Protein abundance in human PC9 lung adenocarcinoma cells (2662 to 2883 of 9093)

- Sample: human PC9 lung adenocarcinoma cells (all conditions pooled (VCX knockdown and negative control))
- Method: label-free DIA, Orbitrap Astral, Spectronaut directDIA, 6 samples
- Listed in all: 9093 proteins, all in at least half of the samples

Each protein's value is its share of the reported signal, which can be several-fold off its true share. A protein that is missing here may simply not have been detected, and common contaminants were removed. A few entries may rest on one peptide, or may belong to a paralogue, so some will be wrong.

rank	gene_or_accession	protein	amount (ppm)
2662	206725526	signal-induced proliferation-associated protein 1	67
2663	282847378	all-trans retinoic acid-induced differentiation factor isoform b	67
2664	5902106	protein SOX-15	67
2665	168823435	androglobin	67
2666	56606127	ragulator complex protein LAMTOR4	67
2667	308199460	protein SYS1 homolog isoform a	67
2668	4505183	CD99 antigen isoform a precursor	67
2669	29029627	melanoma-associated antigen 6	67
2670	13236559	multiple myeloma tumor-associated protein 2	67
2671	14211923	histidine triad nucleotide-binding protein 2, mitochondrial precursor	66
2672	304376272	cyclin-dependent kinase inhibitor 2A isoform p16gamma	66
2673	49472828	protein YIPF3	66
2674	4502747	cyclin-dependent kinase 9	66
2675	24308271	oligosaccharyltransferase complex subunit OSTC isoform 1	66
2676	73747875	proteasome subunit beta type-8 isoform E2 proprotein	66
2677	13376429	protein FAM192A	66
2678	29893557	ubiquitin-conjugating enzyme E2 G2 isoform 1	66
2679	221316575	lymphocyte function-associated antigen 3 isoform 2	66
2680	42544144	PDZ domain-containing protein GIPC1 isoform 1	66
2681	188528689	syntaxin-binding protein 2 isoform a	66
2682	74271837	glutamine synthetase	66
2683	14670388	bcl2 antagonist of cell death	66
2684	17158023	protein FAM207A	66
2685	12751497	UPF0488 protein C8orf33	66
2686	22202633	prefoldin subunit 5 isoform alpha	66
2687	22202611	carboxypeptidase D isoform 1 precursor	66
2688	46249388	phosphoserine phosphatase	66
2689	55770888	early endosome antigen 1	66
2690	82659109	E3 ubiquitin-protein ligase UBR4	66
2691	157364937	OTU domain-containing protein 6B	66
2692	7662414	phosphatidylinositide phosphatase SAC2 isoform 1	66
2693	400153656	chromatin modification-related protein MEAF6 isoform 2	66
2694	18644728	nucleolar protein 6 alpha isoform	66
2695	50838795	metastasis-associated protein MTA3	66
2696	190194420	tetraspanin-14 isoform 1	66
2697	5729939	cleavage and polyadenylation specificity factor subunit 4 isoform 1	66
2698	291190787	probable E3 ubiquitin-protein ligase MYCBP2	65
2699	338827746	arfaptin-2 isoform 1	65
2700	373251164	glutaminase kidney isoform, mitochondrial isoform 2	65
2701	41349456	prolyl endopeptidase	65
2702	110227621	bifunctional lysine-specific demethylase and histidyl-hydroxylase MINA isoform a	65
2703	32698700	histone lysine demethylase PHF8 isoform 2	65
2704	4503351	DNA (cytosine-5)-methyltransferase 1 isoform b	65
2705	13129018	gamma-glutamylcyclotransferase isoform 1	65
2706	109809741	la-related protein 7 isoform 1	65
2707	110832843	transcription initiation factor TFIID subunit 4	65
2708	23199998	putative methyltransferase NSUN5 isoform 1	65
2709	118026921	alpha-1,2-mannosyltransferase ALG9 isoform a	65
2710	7705612	exosome complex component CSL4	65
2711	401461781	mitochondrial dicarboxylate carrier isoform 3	65
2712	148612859	mitochondrial intermembrane space import and assembly protein 40 isoform 1	65
2713	30410728	alpha-(1,6)-fucosyltransferase isoform a	65
2714	223972651	aldehyde dehydrogenase family 16 member A1 isoform 1	65
2715	31542711	solute carrier family 35 member F6 precursor	65
2716	20149560	syntaxin-4 isoform 3	65
2717	18087813	transmembrane protein 41A precursor	65
2718	15147335	nuclear receptor coactivator 5	65
2719	29570782	putative Polycomb group protein ASXL1 isoform 1	65
2720	32967280	ubiquitin-conjugating enzyme E2 A isoform 1	65
2721	14670392	tyrosine-protein kinase BAZ1B	65
2722	26667171	39S ribosomal protein L42, mitochondrial precursor	65
2723	116256358	secretory carrier-associated membrane protein 1	65
2724	20070356	protein numb homolog isoform 3	65
2725	38492356	DNA polymerase delta subunit 3	65
2726	59710109	translocase of inner mitochondrial membrane domain-containing protein 1 precursor	65
2727	59850762	uveal autoantigen with coiled-coil domains and ankyrin repeats isoform 1	65
2728	83582809	integrator complex subunit 10	65
2729	48255913	tripartite motif-containing protein 16	64
2730	40807491	long-chain-fatty-acid--CoA ligase 1	64
2731	373938448	elongation of very long chain fatty acids protein 1 isoform 1	64
2732	301069320	protein wntless homolog isoform 2	64
2733	5453682	protein HEXIM1	64
2734	78000213	DNA methyltransferase 1-associated protein 1	64
2735	118600975	syntaxin-binding protein 3	64
2736	4502861	AP-3 complex subunit sigma-1	64
2737	94557299	5'-AMP-activated protein kinase catalytic subunit alpha-1 isoform 2	64
2738	5729997	ras-related protein Rab-27B	64
2739	41872368	periphilin-1 isoform 2	64
2740	501354359	leucine-rich repeat-containing protein 20 isoform 1	64
2741	31543983	ADP-ribosylation factor GTPase-activating protein 2 isoform 1	64
2742	5032165	tryptophan 2,3-dioxygenase	64
2743	22538461	nuclear receptor corepressor 1 isoform 1	64
2744	45007007	2'-5'-oligoadenylate synthase 3	64
2745	20806097	nucleolar complex protein 3 homolog	64
2746	47933346	palmitoyltransferase ZDHHC13 isoform 1	64
2747	8923415	E3 ubiquitin-protein ligase MARCH5	64
2748	4505947	DNA-directed RNA polymerase II subunit RPB7	64
2749	4505331	gamma-soluble NSF attachment protein	64
2750	197100773	probable arginine--tRNA ligase, mitochondrial precursor	64
2751	14861834	cat eye syndrome critical region protein 5 isoform 2 precursor	64
2752	5579478	dual specificity mitogen-activated protein kinase kinase 1	64
2753	21361647	putative adenosylhomocysteinase 2 isoform a	64
2754	354983493	protein-L-isoaspartate(D-aspartate) O-methyltransferase isoform 2	64
2755	70166634	tRNA pseudouridine synthase A, mitochondrial isoform 2	64
2756	15029520	probable histidine--tRNA ligase, mitochondrial precursor	64
2757	25121987	condensin complex subunit 2	63
2758	4758352	adrenodoxin, mitochondrial precursor	63
2759	150378549	EH domain-binding protein 1-like protein 1	63
2760	315221121	POC1B-GALNT4 protein isoform 1	63
2761	103485496	charged multivesicular body protein 1a isoform 2	63
2762	145386531	D-dopachrome decarboxylase	63
2763	11055992	retinoid-inducible serine carboxypeptidase precursor	63
2764	8923911	lanC-like protein 2	63
2765	83776600	aurora kinase B isoform 1	63
2766	208431769	UPF0696 protein C11orf68 isoform 2	63
2767	53759148	retinoblastoma-binding protein 5 isoform 1	63
2768	10518344	ras-related protein Rap-2a precursor	63
2769	261878494	gasdermin-D	63
2770	16933567	ras-related protein Rab-8A	63
2771	118582267	equilibrative nucleoside transporter 1	63
2772	156671215	epsin-2 isoform b	63
2773	92110027	glutaminyl-peptide cyclotransferase-like protein isoform 1	63
2774	10863887	claudin-1	63
2775	148747437	MOB kinase activator 1A	63
2776	26638659	39S ribosomal protein L40, mitochondrial	63
2777	325910897	ras-related protein Rab-43 isoform a	63
2778	8923659	peptidyl-prolyl cis-trans isomerase FKBP14 precursor	63
2779	82880648	mitogen-activated protein kinase kinase kinase MLT isoform 1	63
2780	63055040	desumoylating isopeptidase 1	63
2781	259013556	fragile X mental retardation syndrome-related protein 2	63
2782	5453918	peroxisomal membrane protein PMP34	63
2783	402793870	vacuolar protein sorting-associated protein 72 homolog isoform 1	63
2784	20336477	B-cell CLL/lymphoma 7 protein family member C	63
2785	8923421	serine--tRNA ligase, mitochondrial isoform b precursor	63
2786	42558246	lysocardiolipin acyltransferase 1 isoform 1	63
2787	116256363	transmembrane protease serine 13 isoform 1	63
2788	6005747	E3 ubiquitin-protein ligase RING2	62
2789	50727002	pseudouridylate synthase 7 homolog	62
2790	11496277	ragulator complex protein LAMTOR3 isoform 1	62
2791	31077081	frataxin, mitochondrial isoform 1 preproprotein	62
2792	19557636	peptidyl-prolyl cis-trans isomerase-like 3 isoform PPIL3b	62
2793	171906575	drebrin-like protein isoform c	62
2794	7705740	DNA-directed RNA polymerases I and III subunit RPAC2 isoform 1	62
2795	304766239	protein YIPF6 isoform A	62
2796	251831108	NADH dehydrogenase subunit 2	62
2797	23111034	sorting nexin-1 isoform a	62
2798	67078404	trans-2-enoyl-CoA reductase, mitochondrial isoform a	62
2799	14210490	GH3 domain-containing protein isoform 1 precursor	62
2800	51100974	unconventional myosin-Id	62
2801	58197556	putative transferase CAF17, mitochondrial precursor	62
2802	7706617	glycerophosphodiester phosphodiesterase 1	62
2803	4503023	carnitine O-palmitoyltransferase 2, mitochondrial precursor	62
2804	4826690	ATP-dependent RNA helicase DHX8	62
2805	26051278	nuclear envelope pore membrane protein POM 121 isoform 2	62
2806	315013542	cellular retinoic acid-binding protein 2	62
2807	42544155	mediator of RNA polymerase II transcription subunit 6	62
2808	42794756	long-chain-fatty-acid--CoA ligase 5 isoform a	62
2809	41350333	tubulin-specific chaperone D	62
2810	31621303	sideroflexin-3	62
2811	7661878	kinesin-like protein KIF14	62
2812	4758792	NADH dehydrogenase [ubiquinone] iron-sulfur protein 6, mitochondrial precursor	61
2813	51242945	striatin	61
2814	117676384	protein SCAF11	61
2815	197276623	sodium- and chloride-dependent taurine transporter isoform a	61
2816	4506587	replication protein A 14 kDa subunit	61
2817	7706427	cleavage and polyadenylation specificity factor subunit 3	61
2818	157426893	translation factor GUF1, mitochondrial	61
2819	156104874	envoplakin	61
2820	194394141	nucleolar pre-ribosomal-associated protein 1	61
2821	92087058	bcl10-interacting CARD protein	61
2822	399788586	negative elongation factor C/D	61
2823	25282391	nurim isoform 1	61
2824	7706186	tumor necrosis factor receptor superfamily member 12A precursor	61
2825	20149498	ferritin light chain	61
2826	4557325	apolipoprotein E precursor	61
2827	78042577	MAP7 domain-containing protein 1	61
2828	145580604	transmembrane protein 65	61
2829	116642885	probable hydrolase PNKD isoform 3 precursor	61
2830	55956766	etoposide-induced protein 2.4 homolog isoform 1	61
2831	6912638	ras suppressor protein 1 isoform 1	61
2832	208609962	ras-related protein Rab-7L1 isoform 1	61
2833	46389550	alpha-endosulfine isoform 1	61
2834	166795250	kinesin-like protein KIF2C	61
2835	19263340	alanine aminotransferase 2 isoform 1	61
2836	120587023	small subunit processome component 20 homolog	61
2837	16554609	28S ribosomal protein S11, mitochondrial isoform a	61
2838	109633039	receptor-type tyrosine-protein phosphatase F isoform 2 precursor	61
2839	50978624	glutamyl-tRNA(Gln) amidotransferase subunit C, mitochondrial	61
2840	5902146	ubiquitin-conjugating enzyme E2 C isoform 1	61
2841	7657198	probable dimethyladenosine transferase	61
2842	38372933	charged multivesicular body protein 2a	61
2843	156766043	PERQ amino acid-rich with GYF domain-containing protein 2 isoform b	61
2844	8922532	regulator of microtubule dynamics protein 3	61
2845	47132587	protein kinase C delta-binding protein	61
2846	209571582	farnesyl pyrophosphate synthase isoform a	60
2847	75750480	mitochondrial Rho GTPase 1 isoform 1	60
2848	94721336	RUN and FYVE domain-containing protein 1 isoform a	60
2849	222136641	serine/threonine-protein kinase Nek9	60
2850	336020355	mitogen-activated protein kinase kinase kinase kinase 4 isoform 2	60
2851	153945715	unconventional myosin-Vc	60
2852	22726189	proteasome assembly chaperone 2 isoform 1	60
2853	66346713	cx9C motif-containing protein 4	60
2854	4502315	V-type proton ATPase subunit C 1	60
2855	46411166	muscleblind-like protein 1 isoform c	60
2856	10800412	microtubule-associated protein RP/EB family member 3	60
2857	4505067	mitotic spindle assembly checkpoint protein MAD2A	60
2858	62240992	cysteine--tRNA ligase, cytoplasmic isoform c	60
2859	301601607	LIM and senescent cell antigen-like-containing domain protein 1 isoform d	60
2860	4505585	platelet-activating factor acetylhydrolase IB subunit beta isoform a	60
2861	21071054	helicase-like transcription factor	60
2862	21264565	AT-rich interactive domain-containing protein 1A isoform a	60
2863	4506735	ribosomal protein S6 kinase alpha-4 isoform a	60
2864	21361682	tax1-binding protein 1 isoform 1	59
2865	62243658	serine/threonine-protein kinase SMG1	59
2866	225579061	solute carrier family 12 member 4 isoform b	59
2867	109240556	RUN and FYVE domain-containing protein 2 isoform a	59
2868	55749804	endoplasmic reticulum metallopeptidase 1	59
2869	154689817	beta-1,3-glucosyltransferase precursor	59
2870	19923260	ras-related protein Rab-4A isoform 1	59
2871	58331120	transmembrane protein 230 isoform 1	59
2872	125988389	bifunctional arginine demethylase and lysyl-hydroxylase JMJD6 isoform 2	59
2873	21945064	septin-10 isoform 1	59
2874	45505130	serine/threonine-protein kinase TAO2 isoform 1	59
2875	7019555	transmembrane protein 2 isoform a	59
2876	41871955	kinesin light chain 4 isoform a	59
2877	224586817	Golgi apparatus protein 1 isoform 3 precursor	59
2878	192455698	probable glutathione peroxidase 8	59
2879	156627571	sorbitol dehydrogenase	59
2880	116256483	calcium uptake protein 1, mitochondrial isoform 1	59
2881	39777610	semaphorin-4B precursor	59
2882	226371731	inactive hydroxysteroid dehydrogenase-like protein 1 isoform a	59
2883	4503037	protein CREG1 precursor	59